Rattus norvegicus Rnaseh2a, Ribonuclease H2 subunit A [Q5U209]

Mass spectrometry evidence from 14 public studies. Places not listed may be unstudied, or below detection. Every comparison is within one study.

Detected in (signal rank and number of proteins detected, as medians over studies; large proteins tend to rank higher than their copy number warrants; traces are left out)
- thymus; no. 670 of 3800 (1 study)
- spermatids; no. 1300 of 4200 (1 study)
- bone marrow mesenchymal stromal cells; no. 2000 of 7300 (1 study)
- spermatocytes; no. 1600 of 4300 (1 study)
- Sertoli cells; no. 1900 of 4400 (1 study)
- PC12 cells; no. 1600 of 2900 (2 studies, 1300 to 1800)
- spleen; no. 1600 of 2600 (1 study)
- spinal cord; no. 3300 of 6600 (3 studies, 820 to 4400)
- lateral septum; no. 2500 of 3800 (1 study)
- astrocytes; no. 2500 of 3700 (1 study)
- heart primordium; no. 3800 of 7200 (1 study)
- primitive heart tube; no. 4500 of 7100 (1 study)
- cultured neuronal cells; no. 4300 of 6300 (1 study)
- INS-1E cells; no. 6800 of 10000 (1 study)